## CG5364 (Dolichyl-diphosphooligosaccharide--protein glycosyltransferase subunit 1) in Drosophila melanogaster

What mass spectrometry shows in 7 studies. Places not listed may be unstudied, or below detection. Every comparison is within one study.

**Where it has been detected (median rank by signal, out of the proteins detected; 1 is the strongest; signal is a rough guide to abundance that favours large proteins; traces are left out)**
• prepupa	no. 480 of 6900 (1 study)
• flight muscle	no. 430 of 2200 (1 study)
• larva	no. 660 of 5000 (1 study)
• whole body	no. 730 of 4300 (2 studies, 500 to 950)
• head	no. 990 of 5100 (2 studies, 760 to 1200)

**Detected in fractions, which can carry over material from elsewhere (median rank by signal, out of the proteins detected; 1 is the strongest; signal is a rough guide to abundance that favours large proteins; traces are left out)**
• Kc167 cells, nucleus	no. 110 of 3600 (1 study)
• L2-4 cells, soluble nuclear extract	no. 150 of 3800 (1 study)
• L2-4 cells, final pellet	no. 150 of 3300 (1 study)
• L2-4 cells, membranes	no. 180 of 3900 (1 study)
• L2-4 cells, chromatin	no. 230 of 3400 (1 study)
• L2-4 cells, cytoplasm	no. 600 of 3300 (1 study)